Title: suclg2 (Succinate--CoA ligase) in Danio rerio

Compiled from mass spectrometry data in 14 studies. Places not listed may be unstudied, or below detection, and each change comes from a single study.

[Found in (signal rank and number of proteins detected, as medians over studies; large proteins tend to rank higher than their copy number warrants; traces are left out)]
* liver; #92 of 3000 (2 studies, 73 to 110)
* ventricle; #340 of 5000 (1 study)
* atrium; #370 of 5300 (1 study)
* larva; #650 of 6000 (1 study)
* gastrointestinal tract; #530 of 1700 (1 study)
* heart atrium; #380 of 830 (1 study)
* heart; #480 of 1200 (1 study)
* embryo; #940 of 3800 (3 studies, 840 to 1000)
* endothelial cells; #670 of 2000 (1 study)
* sperm; #1100 of 4700 (1 study)
* larval trunk; #1400 of 5700 (1 study)
* PAC2 cells; #1900 of 6400 (1 study)